Cavia porcellus UFD1 Uncharacterized protein [H0UY57]

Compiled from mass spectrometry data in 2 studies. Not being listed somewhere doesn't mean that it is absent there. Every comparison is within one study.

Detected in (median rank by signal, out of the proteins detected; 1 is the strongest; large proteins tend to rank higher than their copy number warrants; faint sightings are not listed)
* choroid; no. 1200 of 6700 (1 study)
* retina; no. 1600 of 6600 (1 study)
* sclera; no. 1600 of 6100 (1 study)

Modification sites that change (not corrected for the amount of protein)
* S209 phosphorylation (XP_003478425.1): aortic constriction plus isoproterenol heart failure vs sham control — left ventricle free wall of guinea pig hearts — 1.4x higher (n=4)